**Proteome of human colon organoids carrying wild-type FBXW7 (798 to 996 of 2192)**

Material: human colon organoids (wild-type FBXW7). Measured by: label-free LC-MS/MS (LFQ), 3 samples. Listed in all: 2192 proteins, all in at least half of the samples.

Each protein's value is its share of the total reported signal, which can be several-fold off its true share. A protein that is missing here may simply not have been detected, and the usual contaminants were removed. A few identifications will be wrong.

798. MYOF, Myoferlin [Q9NZM1]: 0.02%
799. CBX5, Chromobox protein homolog 5 [P45973]: 0.02%
800. EDF1, Endothelial differentiation-related factor 1 [O60869]: 0.02%
801. GLB1, Beta-galactosidase [P16278]: 0.02%
802. SLC25A3, Solute carrier family 25 member 3 [Q00325]: 0.02%
803. ATP5F1D, ATP synthase F(1) complex subunit delta, mitochondrial [P30049]: 0.02%
804. MACROH2A1, Core histone macro-H2A.1 [O75367]: 0.02%
805. PSPC1, Paraspeckle component 1 [Q8WXF1]: 0.019%
806. CRYZ, Quinone oxidoreductase [Q08257]: 0.019%
807. MVD, Diphosphomevalonate decarboxylase [P53602]: 0.019%
808. RAB5C, Ras-related protein Rab-5C [P51148]: 0.019%
809. MARCKSL1, MARCKS-related protein [P49006]: 0.019%
810. ALYREF, THO complex subunit 4 [Q86V81]: 0.019%
811. ITGB4, Integrin beta-4 [P16144]: 0.019%
812. ATP5PF, ATP synthase peripheral stalk subunit F6, mitochondrial [P18859]: 0.019%
813. TAX1BP3, Tax1-binding protein 3 [O14907]: 0.019%
814. BUB3, Mitotic checkpoint protein BUB3 [O43684]: 0.019%
815. PCBD1, Pterin-4-alpha-carbinolamine dehydratase [P61457]: 0.019%
816. AGRN, Agrin [O00468]: 0.019%
817. TLN1, Talin-1 [Q9Y490]: 0.019%
818. NUMA1, Nuclear mitotic apparatus protein 1 [Q14980]: 0.019%
819. MAT2A, S-adenosylmethionine synthase isoform type-2 [P31153]: 0.019%
820. SUCLG2, Succinate--CoA ligase [GDP-forming] subunit beta, mitochondrial [Q96I99]: 0.019%
821. SMS, Spermine synthase [P52788]: 0.019%
822. SCRN1, Secernin-1 [Q12765]: 0.019%
823. LSM3, U6 snRNA-associated Sm-like protein LSm3 [P62310]: 0.019%
824. ROCK2, Rho-associated protein kinase 2 [O75116]: 0.019%
825. THRAP3, Thyroid hormone receptor-associated protein 3 [Q9Y2W1]: 0.019%
826. QARS1, Glutamine--tRNA ligase [P47897]: 0.019%
827. SEC31A, Protein transport protein Sec31A [O94979]: 0.019%
828. RPL6, Large ribosomal subunit protein eL6 [Q02878]: 0.019%
829. PDLIM5, PDZ and LIM domain protein 5 [Q96HC4]: 0.019%
830. CYB5A, Cytochrome b5 [P00167]: 0.019%
831. SH3BGRL, Adapter SH3BGRL [O75368]: 0.019%
832. ABHD14B, Putative protein-lysine deacylase ABHD14B [Q96IU4]: 0.019%
833. KPNA4, Importin subunit alpha-3 [O00629]: 0.019%
834. ADD3, Gamma-adducin [Q9UEY8]: 0.019%
835. BOLA2, BolA-like protein 2 [Q9H3K6]: 0.019%
836. MCM6, DNA replication licensing factor MCM6 [Q14566]: 0.019%
837. HDLBP, Vigilin [Q00341]: 0.019%
838. USP7, Ubiquitin carboxyl-terminal hydrolase 7 [Q93009]: 0.019%
839. LY6D, Lymphocyte antigen 6D [Q14210]: 0.019%
840. ACTL6A, Actin-like protein 6A [O96019]: 0.019%
841. TKFC, Triokinase/FMN cyclase [Q3LXA3]: 0.019%
842. DTYMK, Thymidylate kinase [P23919]: 0.019%
843. EIF3C/EIF3CL, Eukaryotic translation initiation factor 3 subunit C [Q99613]: 0.019%
844. CUL1, Cullin-1 [Q13616]: 0.019%
845. GAA, Lysosomal alpha-glucosidase [P10253]: 0.019%
846. BTF3L4, Transcription factor BTF3 homolog 4 [Q96K17]: 0.019%
847. PACSIN2, Protein kinase C and casein kinase substrate in neurons protein 2 [Q9UNF0]: 0.018%
848. NT5C2, Cytosolic purine 5'-nucleotidase [P49902]: 0.018%
849. MAPK3, Mitogen-activated protein kinase 3 [P27361]: 0.018%
850. ECH1, Delta(3,5)-Delta(2,4)-dienoyl-CoA isomerase, mitochondrial [Q13011]: 0.018%
851. CD59, CD59 glycoprotein [P13987]: 0.018%
852. PSMB6, Proteasome subunit beta type-6 [P28072]: 0.018%
853. DAZAP1, DAZ-associated protein 1 [Q96EP5]: 0.018%
854. ANP32E, Acidic leucine-rich nuclear phosphoprotein 32 family member E [Q9BTT0]: 0.018%
855. PSMD13, 26S proteasome non-ATPase regulatory subunit 13 [Q9UNM6]: 0.018%
856. PSMD7, 26S proteasome non-ATPase regulatory subunit 7 [P51665]: 0.018%
857. PHPT1, 14 kDa phosphohistidine phosphatase [Q9NRX4]: 0.018%
858. RPS6KA1, Ribosomal protein S6 kinase alpha-1 [Q15418]: 0.018%
859. UQCRFS1/UQCRFS1P1, Cytochrome b-c1 complex subunit Rieske, mitochondrial [P47985]: 0.018%
860. CD2AP, CD2-associated protein [Q9Y5K6]: 0.018%
861. MTAP, S-methyl-5'-thioadenosine phosphorylase [Q13126]: 0.018%
862. ARF6, ADP-ribosylation factor 6 [P62330]: 0.018%
863. CHCHD3, MICOS complex subunit MIC19 [Q9NX63]: 0.018%
864. DNPEP, Aspartyl aminopeptidase [Q9ULA0]: 0.018%
865. ASMTL, Probable bifunctional dTTP/UTP pyrophosphatase/methyltransferase protein [O95671]: 0.018%
866. ACSS2, Acetyl-coenzyme A synthetase, cytoplasmic [Q9NR19]: 0.018%
867. CD47, Leukocyte surface antigen CD47 [Q08722]: 0.018%
868. CEACAM5, Cell adhesion molecule CEACAM5 [P06731]: 0.018%
869. EVPL, Envoplakin [Q92817]: 0.018%
870. EIF2S2, Eukaryotic translation initiation factor 2 subunit 2 [P20042]: 0.018%
871. SEC13, Protein SEC13 homolog [P55735]: 0.018%
872. POR, NADPH--cytochrome P450 reductase [P16435]: 0.018%
873. IMPA1, Inositol monophosphatase 1 [P29218]: 0.018%
874. GTF2I, General transcription factor II-I [P78347]: 0.018%
875. DDX3X, ATP-dependent RNA helicase DDX3X [O00571]: 0.018%
876. AK4, Adenylate kinase 4, mitochondrial [P27144]: 0.018%
877. TIMM13, Mitochondrial import inner membrane translocase subunit Tim13 [Q9Y5L4]: 0.018%
878. PPP1R7, Protein phosphatase 1 regulatory subunit 7 [Q15435]: 0.018%
879. GNAI2, Guanine nucleotide-binding protein G(i) subunit alpha-2 [P04899]: 0.018%
880. ZFR, Zinc finger RNA-binding protein [Q96KR1]: 0.018%
881. MGMT, Methylated-DNA--protein-cysteine methyltransferase [P16455]: 0.018%
882. ITGA6, Integrin alpha-6 [P23229]: 0.018%
883. RBBP7, Histone-binding protein RBBP7 [Q16576]: 0.018%
884. HYOU1, Hypoxia up-regulated protein 1 [Q9Y4L1]: 0.018%
885. DYNLRB1, Dynein light chain roadblock-type 1 [Q9NP97]: 0.018%
886. SF1, Splicing factor 1 [Q15637]: 0.018%
887. ACLY, ATP-citrate synthase [P53396]: 0.018%
888. PEA15, Astrocytic phosphoprotein PEA-15 [Q15121]: 0.018%
889. CORO1C, Coronin-1C [Q9ULV4]: 0.018%
890. COPB2, Coatomer subunit beta' [P35606]: 0.018%
891. CORO1B, Coronin-1B [Q9BR76]: 0.018%
892. DNAJC9, DnaJ homolog subfamily C member 9 [Q8WXX5]: 0.018%
893. ECI1, Enoyl-CoA delta isomerase 1, mitochondrial [P42126]: 0.018%
894. STK24, Serine/threonine-protein kinase 24 [Q9Y6E0]: 0.017%
895. PDCD5, Programmed cell death protein 5 [O14737]: 0.017%
896. KIF5B, Kinesin-1 heavy chain [P33176]: 0.017%
897. RPL13, Large ribosomal subunit protein eL13 [P26373]: 0.017%
898. TFF3, Trefoil factor 3 [Q07654]: 0.017%
899. CRIP1, Cysteine-rich protein 1 [P50238]: 0.017%
900. FERMT2, Fermitin family homolog 2 [Q96AC1]: 0.017%
901. PSMD3, 26S proteasome non-ATPase regulatory subunit 3 [O43242]: 0.017%
902. G6PD, Glucose-6-phosphate 1-dehydrogenase [P11413]: 0.017%
903. CLTB, Clathrin light chain B [P09497]: 0.017%
904. PLPBP, Pyridoxal phosphate homeostasis protein [O94903]: 0.017%
905. TTC38, Tetratricopeptide repeat protein 38 [Q5R3I4]: 0.017%
906. SSBP1, Single-stranded DNA-binding protein, mitochondrial [Q04837]: 0.017%
907. ZC3HAV1, Zinc finger CCCH-type antiviral protein 1 [Q7Z2W4]: 0.017%
908. TXNL1, Thioredoxin-like protein 1 [O43396]: 0.017%
909. VPS29, Vacuolar protein sorting-associated protein 29 [Q9UBQ0]: 0.017%
910. SEC23B, Protein transport protein Sec23B [Q15437]: 0.017%
911. COX4I1, Cytochrome c oxidase subunit 4 isoform 1, mitochondrial [P13073]: 0.017%
912. TECR, Very-long-chain enoyl-CoA reductase [Q9NZ01]: 0.017%
913. CUTA, Protein CutA [O60888]: 0.017%
914. LACTB2, Endoribonuclease LACTB2 [Q53H82]: 0.017%
915. UNC45A, Protein unc-45 homolog A [Q9H3U1]: 0.017%
916. PPP2R2A, Serine/threonine-protein phosphatase 2A 55 kDa regulatory subunit B alpha isoform [P63151]: 0.017%
917. SF3A3, Splicing factor 3A subunit 3 [Q12874]: 0.017%
918. RPA3, Replication protein A 14 kDa subunit [P35244]: 0.017%
919. PSMC5, 26S proteasome regulatory subunit 8 [P62195]: 0.017%
920. ATP6V1E1, V-type proton ATPase subunit E 1 [P36543]: 0.017%
921. EEF1E1, Eukaryotic translation elongation factor 1 epsilon-1 [O43324]: 0.017%
922. EIF3M, Eukaryotic translation initiation factor 3 subunit M [Q7L2H7]: 0.017%
923. PUDP, Pseudouridine-5'-phosphatase [Q08623]: 0.017%
924. TJP2, Tight junction protein 2 [Q9UDY2]: 0.017%
925. TINAGL1, Tubulointerstitial nephritis antigen-like [Q9GZM7]: 0.017%
926. GBE1, 1,4-alpha-glucan-branching enzyme [Q04446]: 0.017%
927. MCM4, DNA replication licensing factor MCM4 [P33991]: 0.017%
928. CTBP1, C-terminal-binding protein 1 [Q13363]: 0.017%
929. EML2, Echinoderm microtubule-associated protein-like 2 [O95834]: 0.017%
930. COPA, Coatomer subunit alpha [P53621]: 0.017%
931. YARS1, Tyrosine--tRNA ligase, cytoplasmic [P54577]: 0.017%
932. GSPT1, Eukaryotic peptide chain release factor GTP-binding subunit ERF3A [P15170]: 0.017%
933. DYNLT1, Dynein light chain Tctex-type 1 [P63172]: 0.017%
934. NSF, Vesicle-fusing ATPase [P46459]: 0.017%
935. COBLL1, Cordon-bleu protein-like 1 [Q53SF7]: 0.017%
936. CACYBP, Calcyclin-binding protein [Q9HB71]: 0.017%
937. RPL7A, Large ribosomal subunit protein eL8 [P62424]: 0.017%
938. AHCYL1, S-adenosylhomocysteine hydrolase-like protein 1 [O43865]: 0.017%
939. DCTN2, Dynactin subunit 2 [Q13561]: 0.017%
940. CPOX, Oxygen-dependent coproporphyrinogen-III oxidase, mitochondrial [P36551]: 0.017%
941. GLG1, Golgi apparatus protein 1 [Q92896]: 0.017%
942. RNPS1, RNA-binding protein with serine-rich domain 1 [Q15287]: 0.017%
943. DNAJA2, DnaJ homolog subfamily A member 2 [O60884]: 0.017%
944. RBM14, RNA-binding protein 14 [Q96PK6]: 0.017%
945. RPN1, Dolichyl-diphosphooligosaccharide--protein glycosyltransferase subunit 1 [P04843]: 0.017%
946. CLTA, Clathrin light chain A [P09496]: 0.017%
947. RPS10, Small ribosomal subunit protein eS10 [P46783]: 0.017%
948. SRSF9, Serine/arginine-rich splicing factor 9 [Q13242]: 0.017%
949. CASK, Peripheral plasma membrane protein CASK [O14936]: 0.016%
950. SF3B5, Splicing factor 3B subunit 5 [Q9BWJ5]: 0.016%
951. RPS24, Small ribosomal subunit protein eS24 [P62847]: 0.016%
952. VDAC2, Non-selective voltage-gated ion channel VDAC2 [P45880]: 0.016%
953. ACSL5, Long-chain-fatty-acid--CoA ligase 5 [Q9ULC5]: 0.016%
954. CGN, Cingulin [Q9P2M7]: 0.016%
955. CAD, Multifunctional protein CAD [P27708]: 0.016%
956. PDIA5, Protein disulfide-isomerase A5 [Q14554]: 0.016%
957. AHSA1, Activator of 90 kDa heat shock protein ATPase homolog 1 [O95433]: 0.016%
958. GLRX3, Glutaredoxin-3 [O76003]: 0.016%
959. GOT1, Aspartate aminotransferase, cytoplasmic [P17174]: 0.016%
960. MCM2, DNA replication licensing factor MCM2 [P49736]: 0.016%
961. DLST, Dihydrolipoyllysine-residue succinyltransferase component of 2-oxoglutarate dehydrogenase complex, mitochondrial [P36957]: 0.016%
962. SUPT16H, FACT complex subunit SPT16 [Q9Y5B9]: 0.016%
963. DDX6, Probable ATP-dependent RNA helicase DDX6 [P26196]: 0.016%
964. SHMT1, Serine hydroxymethyltransferase, cytosolic [P34896]: 0.016%
965. RRM2B, Ribonucleoside-diphosphate reductase subunit M2 B [Q7LG56]: 0.016%
966. SRP72, Signal recognition particle subunit SRP72 [O76094]: 0.016%
967. COX5B, Cytochrome c oxidase subunit 5B, mitochondrial [P10606]: 0.016%
968. ACAA2, 3-ketoacyl-CoA thiolase, mitochondrial [P42765]: 0.016%
969. HNMT, Histamine N-methyltransferase [P50135]: 0.016%
970. PSMB4, Proteasome subunit beta type-4 [P28070]: 0.016%
971. ACIN1, Apoptotic chromatin condensation inducer in the nucleus [Q9UKV3]: 0.016%
972. ITGB1, Integrin beta-1 [P05556]: 0.016%
973. TBCB, Tubulin-folding cofactor B [Q99426]: 0.016%
974. PADI2, Protein-arginine deiminase type-2 [Q9Y2J8]: 0.016%
975. MARS1, Methionine--tRNA ligase, cytoplasmic [P56192]: 0.016%
976. DNAJC8, DnaJ homolog subfamily C member 8 [O75937]: 0.016%
977. AP2A2, AP-2 complex subunit alpha-2 [O94973]: 0.016%
978. MAPK15, Mitogen-activated protein kinase 15 [Q8TD08]: 0.016%
979. DDX23, Probable ATP-dependent RNA helicase DDX23 [Q9BUQ8]: 0.016%
980. PGLS, 6-phosphogluconolactonase [O95336]: 0.016%
981. PCMT1, Protein-L-isoaspartate(D-aspartate) O-methyltransferase [P22061]: 0.016%
982. EIF3D, Eukaryotic translation initiation factor 3 subunit D [O15371]: 0.016%
983. BZW1, eIF5-mimic protein 2 [Q7L1Q6]: 0.016%
984. RPE, Ribulose-phosphate 3-epimerase [Q96AT9]: 0.016%
985. COPE, Coatomer subunit epsilon [O14579]: 0.016%
986. BSG, Basigin [P35613]: 0.016%
987. CAPRIN1, Caprin-1 [Q14444]: 0.016%
988. MLEC, Malectin [Q14165]: 0.016%
989. CTSA, Lysosomal protective protein [P10619]: 0.015%
990. SART3, Spliceosome associated factor 3, U4/U6 recycling protein [Q15020]: 0.015%
991. HIBADH, 3-hydroxyisobutyrate dehydrogenase, mitochondrial [P31937]: 0.015%
992. NUCB1, Nucleobindin-1 [Q02818]: 0.015%
993. PHF5A, PHD finger-like domain-containing protein 5A [Q7RTV0]: 0.015%
994. RPIA, Ribose-5-phosphate isomerase [P49247]: 0.015%
995. RANGAP1, Ran GTPase-activating protein 1 [P46060]: 0.015%
996. CTBP2, C-terminal-binding protein 2 [P56545]: 0.015%